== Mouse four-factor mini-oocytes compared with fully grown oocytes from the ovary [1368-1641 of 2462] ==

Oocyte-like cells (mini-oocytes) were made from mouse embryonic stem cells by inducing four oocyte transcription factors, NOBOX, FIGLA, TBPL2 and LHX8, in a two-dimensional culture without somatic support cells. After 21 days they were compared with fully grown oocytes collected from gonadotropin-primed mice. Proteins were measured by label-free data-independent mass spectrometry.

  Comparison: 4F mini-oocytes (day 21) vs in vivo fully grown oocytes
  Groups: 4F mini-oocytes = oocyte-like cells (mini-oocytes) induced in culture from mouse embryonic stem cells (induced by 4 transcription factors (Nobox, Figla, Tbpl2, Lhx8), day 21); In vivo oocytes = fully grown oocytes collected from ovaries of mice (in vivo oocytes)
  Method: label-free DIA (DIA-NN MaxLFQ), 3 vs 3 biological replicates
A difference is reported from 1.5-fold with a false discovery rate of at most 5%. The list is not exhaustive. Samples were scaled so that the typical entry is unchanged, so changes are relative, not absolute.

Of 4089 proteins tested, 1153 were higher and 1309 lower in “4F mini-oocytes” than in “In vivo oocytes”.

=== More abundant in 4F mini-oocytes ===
Gene	Description	Fold	Consistent replicates	q
Arid1b	AT-rich interactive domain-containing protein 1B	2.3x	3/3	9e-05
Wdr33	pre-mRNA 3' end processing protein WDR33	2.3x	3/3	0.0007
Taf5l	TAF5-like RNA polymerase II p300/CBP-associated factor-associated factor 65 kDa subunit 5L	2.3x	3/3	0.0009
Ascc2	Activating signal cointegrator 1 complex subunit 2	2.3x	3/3	0.004
Ap2a2	AP-2 complex subunit alpha-2	2.3x	3/3	0.0002
Atg2b	Autophagy-related protein 2 homolog B	2.3x	3/3	0.0007
Hycc2	Hyccin 2	2.3x	3/3	0.0003
Tbc1d22a	TBC1 domain family member 22A	2.3x	3/3	0.002
Meak7	MTOR-associated protein MEAK7	2.2x	3/3	1e-05
Mrps30	Large ribosomal subunit protein mL65	2.2x	3/3	0.003
Rpap2	Putative RNA polymerase II subunit B1 CTD phosphatase Rpap2	2.2x	3/3	3e-05
Msh6	DNA mismatch repair protein Msh6	2.2x	3/3	0.0002
Lsm12	Protein LSM12	2.2x	3/3	0.0001
Vps4b	Vacuolar protein sorting-associated protein 4B	2.2x	3/3	2e-05
Coq5	2-methoxy-6-polyprenyl-1,4-benzoquinol methylase, mitochondrial	2.2x	3/3	0.0001
Slc25a13	Electrogenic aspartate/glutamate antiporter SLC25A13, mitochondrial	2.2x	3/3	0.05
Gopc	Golgi-associated PDZ and coiled-coil motif-containing protein	2.2x	3/3	0.01
Nolc1	Nucleolar and coiled-body phosphoprotein 1	2.2x	3/3	3e-05
Vcl	Vinculin	2.2x	3/3	1e-05
Wdr91	WD repeat-containing protein 91	2.2x	3/3	8e-05
Slc12a2	Solute carrier family 12 member 2	2.2x	3/3	4e-05
Znf451	E3 SUMO-protein ligase ZNF451	2.2x	3/3	5e-05
Nxf1	Nuclear RNA export factor 1	2.2x	3/3	1e-05
Rps15	Small ribosomal subunit protein uS19	2.2x	3/3	0.03
Tefm	Transcription elongation factor, mitochondrial	2.2x	3/3	4e-05
Lrrc40	Leucine-rich repeat-containing protein 40	2.2x	3/3	4e-05
Nme1	Nucleoside diphosphate kinase A	2.2x	3/3	9e-05
Snrnp70	U1 small nuclear ribonucleoprotein 70 kDa	2.2x	3/3	0.0001
Pcnp	PEST proteolytic signal-containing nuclear protein	2.2x	3/3	0.0009
Eif2b4	Translation initiation factor eIF2B subunit delta	2.2x	3/3	0.003
Krt8	Keratin, type II cytoskeletal 8	2.2x	3/3	0.02
Pcbd2	4a-hydroxytetrahydrobiopterin dehydratase	2.2x	3/3	0.0002
Efnb1	Ephrin-B1	2.2x	2/2	0.004
L2hgdh	L-2-hydroxyglutarate dehydrogenase, mitochondrial	2.2x	3/3	7e-05
Ap3m2	AP-3 complex subunit mu-2	2.2x	3/3	0.001
Sos1	Son of sevenless homolog 1	2.2x	3/3	0.001
Slc27a1	Long-chain fatty acid transport protein 1	2.2x	3/3	1e-05
Chd7	Chromodomain-helicase-DNA-binding protein 7	2.2x	3/3	0.02
Rap2c	Ras-related protein Rap-2c	2.2x	3/3	5e-05
Snrpd2	Small nuclear ribonucleoprotein Sm D2	2.2x	3/3	0.001
Galnt2	Polypeptide N-acetylgalactosaminyltransferase 2	2.2x	3/3	5e-05
Pacs1	Phosphofurin acidic cluster sorting protein 1	2.2x	3/3	0.0002
Pmpca	Mitochondrial-processing peptidase subunit alpha	2.2x	3/3	2e-05
Prxl2b	Prostamide/prostaglandin F synthase	2.2x	3/3	4e-05
Fdxr	NADPH:adrenodoxin oxidoreductase, mitochondrial	2.2x	3/3	0.0008
Slc25a14	Brain mitochondrial carrier protein 1	2.2x	3/3	5e-05
Rpl22	Large ribosomal subunit protein eL22	2.2x	3/3	0.0006
Rnf20	E3 ubiquitin-protein ligase BRE1A	2.2x	3/3	3e-05
Agpat1	1-acyl-sn-glycerol-3-phosphate acyltransferase alpha	2.2x	3/3	0.004
Noxo1	NADPH oxidase organizer 1	2.2x	3/3	0.002
Vars1	Valine--tRNA ligase	2.2x	3/3	0.0002
Sp140l2	Sp140 nuclear body protein like 2	2.2x	3/3	0.0002
Setd2	Histone-lysine N-methyltransferase SETD2	2.2x	3/3	0.0002
Foxo3	Forkhead box protein O3	2.2x	3/3	0.002
Pnkp	Bifunctional polynucleotide phosphatase/kinase	2.2x	3/3	6e-05
Elavl2	ELAV-like protein 2	2.2x	3/3	0.0005
Tor1a	Torsin-1A	2.2x	3/3	0.0001
Sfpq	Splicing factor, proline- and glutamine-rich	2.2x	3/3	0.004
Adsl	Adenylosuccinate lyase	2.2x	3/3	3e-05
Dnpep	Aspartyl aminopeptidase	2.2x	3/3	0.0001
Mars1	Methionine--tRNA ligase, cytoplasmic	2.2x	3/3	3e-05
Ank3	Ankyrin 3, epithelial	2.2x	3/3	0.0008
Borcs5	BLOC-1-related complex subunit 5	2.2x	3/3	6e-05
Rflnb	Refilin-B	2.2x	3/3	0.004
Prpf40a	Pre-mRNA-processing factor 40 homolog A	2.2x	3/3	0.0003
Psmd14	26S proteasome non-ATPase regulatory subunit 14	2.2x	3/3	6e-05
Ccdc93	Coiled-coil domain-containing protein 93	2.2x	3/3	0.001
Mrpl11	Large ribosomal subunit protein uL11m	2.1x	3/3	0.005
Trim3	Tripartite motif-containing protein 3	2.1x	3/3	0.0005
Mogs	Mannosyl-oligosaccharide glucosidase	2.1x	3/3	0.0002
Mrpl2	Large ribosomal subunit protein uL2m	2.1x	3/3	0.0002
Ndufv2	NADH dehydrogenase [ubiquinone] flavoprotein 2, mitochondrial	2.1x	3/3	9e-05
Pld6	Mitochondrial cardiolipin hydrolase	2.1x	3/3	0.0004
Snx18	Sorting nexin	2.1x	3/3	0.0008
Cnot9	CCR4-NOT transcription complex subunit 9	2.1x	3/3	1e-05
Idh3g	Isocitrate dehydrogenase [NAD] subunit gamma 1, mitochondrial	2.1x	3/3	0.0002
Rprd1b	Regulation of nuclear pre-mRNA domain-containing protein 1B	2.1x	3/3	0.002
Washc4	WASH complex subunit 4	2.1x	3/3	7e-05
Yme1l1	ATP-dependent zinc metalloprotease YME1L1	2.1x	3/3	3e-05
Aldh16a1	Aldehyde dehydrogenase family 16 member A1	2.1x	3/3	0.0001
Bloc1s4	Biogenesis of lysosome-related organelles complex 1 subunit 4	2.1x	3/3	0.001
Ppp1r2	Protein phosphatase inhibitor 2	2.1x	3/3	0.02
Snd1	Staphylococcal nuclease domain-containing protein 1	2.1x	3/3	4e-05
Mrpl47	Large ribosomal subunit protein uL29m	2.1x	3/3	4e-05
Mrps34	Small ribosomal subunit protein mS34	2.1x	3/3	0.002
Usp8	Ubiquitin carboxyl-terminal hydrolase 8	2.1x	3/3	4e-05
Kif1b	Kinesin-like protein KIF1B	2.1x	3/3	0.0001
Wdr7	WD repeat-containing protein 7	2.1x	3/3	3e-05
Drg1	Developmentally-regulated GTP-binding protein 1	2.1x	3/3	0.009
Jag2	Protein jagged-2	2.1x	3/3	0.0004
Dmxl2	Dmx-like 2	2.1x	3/3	8e-05
Nup54	Nuclear pore complex protein Nup54	2.1x	3/3	0.003
Hnrnpa1	Heterogeneous nuclear ribonucleoprotein A1	2.1x	3/3	2e-05
Prkd2	Serine/threonine-protein kinase D2	2.1x	3/3	0.0001
Smg7	Nonsense-mediated mRNA decay factor SMG7	2.1x	3/3	5e-05
Gm49486	Galectin	2.1x	3/3	0.0003
Mtres1	Mitochondrial transcription rescue factor 1	2.1x	3/3	9e-05
Alg13	UDP-N-acetylglucosamine transferase subunit ALG13	2.1x	3/3	0.0002
Zc2hc1a	Zinc finger C2HC domain-containing protein 1A	2.1x	3/3	0.0006
Nudt16	U8 snoRNA-decapping enzyme	2.1x	3/3	0.0004
Rabl6	Rab-like protein 6	2.1x	3/3	0.0004
Zranb2	Zinc finger Ran-binding domain-containing protein 2	2.1x	3/3	0.003
Sccpdh	Saccharopine dehydrogenase-like oxidoreductase	2.1x	3/3	2e-05
Emc1	ER membrane protein complex subunit 1	2.1x	3/3	0.0001
Lypla2	Acyl-protein thioesterase 2	2.1x	3/3	0.02
Stk3	Serine/threonine-protein kinase 3	2.1x	3/3	0.0007
Smchd1	Structural maintenance of chromosomes flexible hinge domain-containing protein 1	2.1x	3/3	3e-05
Atp5mg	ATP synthase F(0) complex subunit g, mitochondrial	2.1x	3/3	5e-05
Mapre1	Microtubule-associated protein RP/EB family member 1	2.1x	3/3	0.0001
Wdr37	WD repeat-containing protein 37	2.1x	3/3	0.0002
Cryz	Quinone oxidoreductase	2.1x	3/3	0.0001
Rps2	Small ribosomal subunit protein uS5	2.1x	3/3	2e-05
Ipo4	Importin-4	2.1x	3/3	0.002
Necap1	Adaptin ear-binding coat-associated protein 1	2.1x	3/3	0.0003
Usp34	Ubiquitin carboxyl-terminal hydrolase 34	2.1x	3/3	8e-05
Surf1	SURF1-like protein	2.1x	3/3	9e-05
Trappc9	Trafficking protein particle complex subunit 9	2.1x	3/3	0.0003
Cnnm3	Metal transporter CNNM3	2.1x	3/3	0.001
Usp10	Ubiquitin carboxyl-terminal hydrolase 10	2.1x	3/3	8e-05
Ptbp1	Polypyrimidine tract-binding protein 1	2.1x	3/3	0.0002
Vps13c	Intermembrane lipid transfer protein VPS13C	2.1x	3/3	0.0002
Ppp6r3	Serine/threonine-protein phosphatase 6 regulatory subunit 3	2.1x	3/3	6e-05
Ssu72	RNA polymerase II subunit A C-terminal domain phosphatase SSU72	2.1x	3/3	9e-05
Acadl	Long-chain specific acyl-CoA dehydrogenase, mitochondrial	2.1x	3/3	0.0006
Ndufs2	NADH dehydrogenase [ubiquinone] iron-sulfur protein 2, mitochondrial	2.1x	3/3	7e-05
Rfc4	Replication factor C subunit 4	2.1x	3/3	0.0003
Rps24	Small ribosomal subunit protein eS24	2.1x	3/3	5e-05
Nudt16l1	Tudor-interacting repair regulator protein	2.1x	3/3	0.0001
Sgsm3	Small G protein signaling modulator 3	2.1x	3/3	0.0001
Carmil2	Capping protein, Arp2/3 and myosin-I linker protein 2	2.1x	3/3	0.001
Arfgap2	ADP-ribosylation factor GTPase-activating protein 2	2x	3/3	0.0002
Ufd1	Ubiquitin recognition factor in ER-associated degradation protein 1	2x	3/3	8e-05
Psap	Prosaposin	2x	3/3	3e-05
Cdc73	Parafibromin	2x	3/3	0.0001
Sacs	Sacsin	2x	3/3	0.002
Gapdh	Glyceraldehyde-3-phosphate dehydrogenase	2x	3/3	0.001
Dohh	Deoxyhypusine hydroxylase	2x	3/3	9e-05

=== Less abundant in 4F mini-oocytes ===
Gene name	Description	Fold	Consistent replicates	q
Cops7b	COP9 signalosome complex subunit 7b	2.4x	3/3	0.0003
Ubl4a	Ubiquitin-like protein 4A	2.4x	3/3	2e-05
Aurkc	Aurora kinase C	2.4x	3/3	0.0004
Frmd8	FERM domain-containing protein 8	2.4x	3/3	0.0002
Ubfd1	Ubiquitin domain-containing protein UBFD1	2.4x	3/3	2e-05
Mto1	5-taurinomethyluridine-[tRNA] synthase subunit MTO1, mitochondrial	2.4x	3/3	0.0006
Rpusd4	Pseudouridylate synthase RPUSD4, mitochondrial	2.4x	3/3	4e-05
Pdzd11	PDZ domain-containing protein 11	2.4x	3/3	0.0002
Eef2	Elongation factor 2	2.4x	3/3	6e-06
Tcea3	Transcription elongation factor A protein 3	2.4x	2/2	0.01
Kif2c	Kinesin-like protein KIF2C	2.4x	3/3	9e-05
Immt	MICOS complex subunit Mic60	2.4x	3/3	1e-05
Atp2b3	Calcium-transporting ATPase	2.4x	3/3	0.0001
Cops7a	COP9 signalosome complex subunit 7a	2.3x	3/3	0.001
Xrcc4	DNA repair protein XRCC4	2.3x	3/3	0.0003
Otub1	Ubiquitin thioesterase OTUB1	2.3x	3/3	6e-06
Erich5	Glutamate-rich protein 5	2.3x	3/3	0.0001
Ap2a1	AP-2 complex subunit alpha-1	2.3x	3/3	8e-06
Spin1	Spindlin-1	2.3x	3/3	4e-05
Icoslg	ICOS ligand	2.3x	3/3	4e-05
Rrm2	Ribonucleoside-diphosphate reductase subunit M2	2.3x	3/3	2e-05
Nceh1	Neutral cholesterol ester hydrolase 1	2.3x	3/3	7e-06
Uba6	Ubiquitin-like modifier-activating enzyme 6	2.3x	3/3	9e-06
Pdzk1	Na(+)/H(+) exchange regulatory cofactor NHE-RF3	2.3x	3/3	0.0001
Syce2	Synaptonemal complex central element protein 2	2.3x	3/3	0.0001
Txndc5	Thioredoxin domain-containing protein 5	2.3x	3/3	0.0002
Nfkbib	NF-kappa-B inhibitor beta	2.3x	3/3	0.0008
Nap1l4	Nucleosome assembly protein 1-like 4	2.3x	3/3	5e-05
Dnajb4	DnaJ homolog subfamily B member 4	2.3x	3/3	2e-05
Usp15	Ubiquitin carboxyl-terminal hydrolase 15	2.3x	3/3	8e-06
Lrp1	Prolow-density lipoprotein receptor-related protein 1	2.3x	3/3	0.005
Psmb6	Proteasome subunit beta type-6	2.3x	3/3	0.0003
Apba2	Amyloid-beta A4 precursor protein-binding family A member 2	2.3x	3/3	0.003
Nlrp4a	NACHT, LRR and PYD domains-containing protein 4A	2.3x	3/3	3e-05
Setd6	N-lysine methyltransferase SETD6	2.3x	3/3	0.02
Tbca	Tubulin-specific chaperone A	2.3x	3/3	0.006
Mindy3	Ubiquitin carboxyl-terminal hydrolase MINDY-3	2.3x	3/3	8e-05
Rab3d	Ras-related protein Rab-3D	2.3x	3/3	6e-05
Nbr1	Next to BRCA1 gene 1 protein	2.3x	3/3	0.002
Dld	Dihydrolipoyl dehydrogenase, mitochondrial	2.3x	3/3	6e-05
Hectd1	E3 ubiquitin-protein ligase	2.3x	3/3	9e-06
Afmid	Kynurenine formamidase	2.3x	2/2	0.002
Ep400	E1A-binding protein p400	2.3x	3/3	0.001
Sec13	Protein SEC13 homolog	2.3x	3/3	3e-05
B3glct	Beta-1,3-glucosyltransferase	2.3x	3/3	0.008
Tubgcp5	Gamma-tubulin complex component 5	2.3x	3/3	7e-05
Acsl1	Long-chain-fatty-acid--CoA ligase 1	2.3x	3/3	3e-05
Kat8	Histone acetyltransferase KAT8	2.3x	3/3	0.005
Zar1	Zygote arrest protein 1	2.3x	3/3	0.0001
Ppfia1	Ppfia1 protein	2.3x	3/3	0.001
Dcaf8	DDB1- and CUL4-associated factor 8	2.3x	3/3	0.0002
Patj	InaD-like protein	2.3x	3/3	4e-05
Atp6v1c1	V-type proton ATPase subunit C 1	2.3x	3/3	2e-05
Armc10	Armadillo repeat-containing protein 10	2.3x	3/3	0.02
Snx11	Sorting nexin-11	2.3x	3/3	5e-05
Gapdhs	Glyceraldehyde-3-phosphate dehydrogenase, testis-specific	2.3x	3/3	0.04
Lyst	Lysosomal-trafficking regulator	2.3x	3/3	0.0001
Gamt	Guanidinoacetate N-methyltransferase	2.2x	3/3	0.0002
Gstt2	Glutathione S-transferase theta-2	2.2x	3/3	2e-05
Plpp3	Phospholipid phosphatase 3	2.2x	3/3	0.0004
Ddx11	ATP-dependent DNA helicase DDX11	2.2x	3/3	0.0001
Orc2	Origin recognition complex subunit 2	2.2x	3/3	0.0001
Naa35	N-alpha-acetyltransferase 35, NatC auxiliary subunit	2.2x	3/3	0.0001
Pak5	Serine/threonine-protein kinase PAK 5	2.2x	3/3	0.006
Ostf1	Osteoclast-stimulating factor 1	2.2x	3/3	4e-05
Arfip2	Arfaptin-2	2.2x	3/3	0.05
Cit	Citron Rho-interacting kinase	2.2x	3/3	1e-05
Pex3	Peroxisomal biogenesis factor 3	2.2x	3/3	7e-05
Mboat2	Membrane-bound glycerophospholipid O-acyltransferase 2	2.2x	3/3	0.0005
Cnpy4	Canopy FGF signaling regulator 4	2.2x	3/3	2e-05
Napa	Alpha-soluble NSF attachment protein	2.2x	3/3	0.0002
Rexo2	Oligoribonuclease, mitochondrial	2.2x	3/3	0.0002
Fhip1a	FHF complex subunit HOOK-interacting protein 1A	2.2x	3/3	0.0002
Tmed4	Transmembrane emp24 domain-containing protein 4	2.2x	3/3	0.001
Neu3	Sialidase-3	2.2x	3/3	0.002
Zswim8	Zinc finger SWIM domain-containing protein 8	2.2x	3/3	0.001
Tomm70	Mitochondrial import receptor subunit TOM70	2.2x	3/3	0.0001
Slc25a1	Tricarboxylate transport protein, mitochondrial	2.2x	3/3	0.0004
Lars1	Leucine--tRNA ligase, cytoplasmic	2.2x	3/3	0.0001
Apbb1	Amyloid beta precursor protein binding family B member 1	2.2x	3/3	0.0003
Pdpk1	3-phosphoinositide-dependent protein kinase 1	2.2x	3/3	6e-05
Abcb7	Iron-sulfur clusters transporter ABCB7, mitochondrial	2.2x	3/3	0.0002
Fancd2	Fanconi anemia group D2 protein homolog	2.2x	3/3	0.0009
Tbc1d10b	TBC1 domain family member 10B	2.2x	3/3	0.001
Myl3	Myosin light chain 3	2.2x	3/3	0.0004
Numb	Protein numb homolog	2.2x	3/3	0.001
Tuba4a	Tubulin alpha-4A chain	2.2x	3/3	4e-05
Pgam1	Phosphoglycerate mutase 1	2.2x	3/3	2e-05
Mfn1	Mitofusin-1	2.2x	3/3	9e-06
Trim26	Tripartite motif-containing protein 26	2.2x	3/3	8e-05
Actr2	Actin-related protein 2	2.2x	3/3	6e-05
Cpne1	Copine-1	2.2x	3/3	2e-05
Zup1	Zinc finger-containing ubiquitin peptidase 1	2.2x	3/3	0.0002
Cfl1	Cofilin-1	2.2x	3/3	3e-05
Atl2	Atlastin-2	2.2x	3/3	0.02
Rnf214	RING finger protein 214	2.2x	3/3	0.0002
Btf3l4	Transcription factor BTF3 homolog 4	2.1x	3/3	0.0008
Prdx1	Peroxiredoxin-1	2.1x	3/3	0.0004
Pi4k2a	Phosphatidylinositol 4-kinase type 2-alpha	2.1x	3/3	2e-05
Mob4	MOB-like protein phocein	2.1x	3/3	9e-05
Sap30bp	SAP30-binding protein	2.1x	2/2	0.009
Eepd1	Endonuclease/exonuclease/phosphatase family domain-containing protein 1	2.1x	3/3	0.003
Ccdc186	Coiled-coil domain-containing protein 186	2.1x	3/3	0.0003
Mocs2	Molybdopterin synthase catalytic subunit	2.1x	3/3	0.0001
Cpeb1	Cytoplasmic polyadenylation element-binding protein 1	2.1x	3/3	1e-05
Cry1	Cryptochrome-1	2.1x	3/3	0.003
Agpat2	1-acyl-sn-glycerol-3-phosphate acyltransferase beta	2.1x	3/3	0.0001
Fnip1	Folliculin-interacting protein 1	2.1x	3/3	0.006
Gk5	Glycerol kinase 5	2.1x	3/3	0.002
Dtymk	Thymidylate kinase	2.1x	3/3	4e-05
Csrp1	Cysteine and glycine-rich protein 1	2.1x	3/3	0.0001
Naa16	N-alpha-acetyltransferase 16, NatA auxiliary subunit	2.1x	3/3	2e-05
Fut11	GDP-fucose protein O-fucosyltransferase 4	2.1x	3/3	0.0003
Rabep2	Rab GTPase-binding effector protein 2	2.1x	3/3	0.0005
Arhgdia	Rho GDP-dissociation inhibitor 1	2.1x	3/3	4e-05
Cmpk1	UMP-CMP kinase	2.1x	3/3	5e-05
Slc12a7	Solute carrier family 12 member 7	2.1x	3/3	2e-05
Cenpe	Centromere-associated protein E	2.1x	3/3	0.0001
Ywhab	14-3-3 protein beta/alpha	2.1x	3/3	0.0001
Atg16l1	Autophagy-related protein 16-1	2.1x	3/3	4e-05
Ube2o	(E3-independent) E2 ubiquitin-conjugating enzyme UBE2O	2.1x	3/3	2e-05
Map4k4	Mitogen-activated protein kinase kinase kinase kinase 4	2.1x	3/3	0.001
Atg2a	Autophagy-related protein 2 homolog A	2.1x	3/3	8e-05
Dipk1b	Divergent protein kinase domain 1B	2.1x	3/3	0.004
Ppp1r12a	Protein phosphatase 1 regulatory subunit 12A	2.1x	3/3	0.0001
Emc6	ER membrane protein complex subunit 6	2.1x	3/3	0.0005
Edem2	ER degradation-enhancing alpha-mannosidase-like protein 2	2.1x	3/3	0.004
Mtarc2	Mitochondrial amidoxime reducing component 2	2.1x	3/3	0.03
Ppm1b	Protein phosphatase 1B	2.1x	3/3	0.0007
Stx5	Syntaxin-5	2.1x	3/3	0.0003
Mgrn1	E3 ubiquitin-protein ligase MGRN1	2.1x	3/3	0.0003
Clptm1l	Lipid scramblase CLPTM1L	2.1x	3/3	0.0004
Vil1	Villin-1	2.1x	3/3	0.0006
Gfpt1	Glutamine--fructose-6-phosphate aminotransferase [isomerizing] 1	2.1x	3/3	2e-05
Pdia5	Protein disulfide-isomerase A5	2.1x	3/3	0.0001
Tex264	Testis-expressed protein 264 homolog	2.1x	3/3	0.0001
Txnl4a	Thioredoxin-like protein 4A	2.1x	3/3	0.0007